## H0Y980 (Uncharacterized protein) in Homo sapiens

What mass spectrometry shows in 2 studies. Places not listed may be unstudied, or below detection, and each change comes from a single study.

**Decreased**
10-week cortical organoids differentiated from human induced pluripotent stem cells vs human induced pluripotent stem cells (UCLiOO017-A-1 line); cortical organoids (IDMA medium) vs undifferentiated iPSCs: 2.6-fold (n=3)
human Ff-I01 iPSCs differentiated into hepatocyte-like cells in 2D culture; day 4 of differentiation vs day 0 iPSCs: 1.5-fold (n=2)
human Ff-I01 iPSCs differentiated into hepatocyte-like cells in 2D culture; day 7 of differentiation vs day 0 iPSCs: 1.7-fold (n=3)
human Ff-I01 iPSCs differentiated into hepatocyte-like cells in 2D culture; day 9 of differentiation vs day 0 iPSCs: 1.7-fold (n=3)
human Ff-I01 iPSCs differentiated into hepatocyte-like cells in 2D culture; day 11 of differentiation vs day 0 iPSCs: 2-fold (n=3); this study has 3 more such comparisons